## Rattus norvegicus Dnmt1 (DNA (cytosine-5)-methyltransferase 1)

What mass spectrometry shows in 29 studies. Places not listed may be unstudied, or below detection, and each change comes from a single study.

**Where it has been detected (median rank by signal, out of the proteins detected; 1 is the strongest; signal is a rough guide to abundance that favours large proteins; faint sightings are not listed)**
thymus: #220 of 3800 (1 study)
heart primordium: #330 of 7200 (1 study)
R28 cells: #270 of 4200 (1 study)
primitive heart tube: #500 of 7100 (1 study)
INS-1 832/13 cells: #390 of 3200 (1 study)
astrocytes: #420 of 3700 (1 study)
INS-1 cells: #670 of 5000 (1 study)
INS-1E cells: #950 of 6300 (2 studies, 860 to 1000)
RCS cells: #870 of 3400 (1 study)
C6 cells: #680 of 1300 (1 study)
ovary: #1200 of 2400 (1 study)
oligodendrocyte precursor cells: #1900 of 3400 (1 study)
PC12 cells: #1700 of 2900 (2 studies, 1000 to 2500)
spleen: #1700 of 2600 (1 study)
cardiomyocytes: #2500 of 5500 (1 study)
cultured neuronal cells: #2800 of 6300 (1 study)
spinal cord: #3300 of 7100 (1 study)
neurointermediate lobe of pituitary: #3500 of 7300 (2 studies, 2900 to 4100)
NR8383 cells: #3300 of 6000 (1 study)
cortical neurons: #3000 of 4700 (1 study)
heart: #4600 of 6700 (1 study)

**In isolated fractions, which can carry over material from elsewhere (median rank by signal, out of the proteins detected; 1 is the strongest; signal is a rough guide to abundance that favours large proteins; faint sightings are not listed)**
INS-1E cells, membranes: #310 of 9300 (1 study)
L6 myoblasts, membranes: #430 of 6200 (1 study)
INS-1E cells, nucleus: #1100 of 9300 (1 study)

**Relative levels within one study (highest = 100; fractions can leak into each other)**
fractions of INS-1E cells: membranes 100, whole 32, nucleus 30, cytoplasm 5

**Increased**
Tbx18 transduction vs GFP transduction, in neonatal rat ventricular myocytes in culture: 1.4× (n=5)

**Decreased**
angiotumoroid (tumor cells plus microvascular fragments) vs tumor cell spheroid, in angiotumoroids of primary rat breast tumor cells co-cultured with adipose-derived microvascular fragments in low-attachment culture vs spheroids of primary rat breast tumor cells grown in low-attachment culture: 2.9× (n=4)
thapsigargin 200 nM (24 h) vs untreated, in rat INS-1E insulinoma cells: 1.3× (n=2)
3 days of differentiation vs undifferentiated myoblasts, in membrane-enriched fraction of rat L6 myoblast cell line differentiated into myotubes: 1.5× (n=3)
7-day myotubes vs undifferentiated myoblasts, in membrane-enriched fraction of rat L6 myoblast cell line differentiated into myotubes: 1.5× (n=3)
6 days of differentiation vs undifferentiated, in primary oligodendrocyte precursor cells from neonatal rat cortex, differentiated in culture: 5.8× (n=2)
Torin1 vs untreated, wild type, in rat RCS chondrosarcoma cells: 1.6× (n=4)
Torin1 vs untreated, Fam134a knockout, in rat RCS chondrosarcoma cells: 1.7× (n=4)

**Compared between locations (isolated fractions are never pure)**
defect callus with scaffold vs contralateral bone, diabetic rats, 21 days, in femoral bone tissue of rats: 1.4× lower (n=4)
cytoplasm vs total lysate, in Rattus norvegicus INS-1E cells: 7.4× lower (n=3)
membrane fraction vs total lysate, in Rattus norvegicus INS-1E cells: 2.5× higher (n=3)

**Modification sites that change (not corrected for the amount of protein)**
S718 phosphorylation (Q9Z330): hyperosmotic stress vs untreated, in differentiated rat L6 myotubes: 2.3× lower (n=3)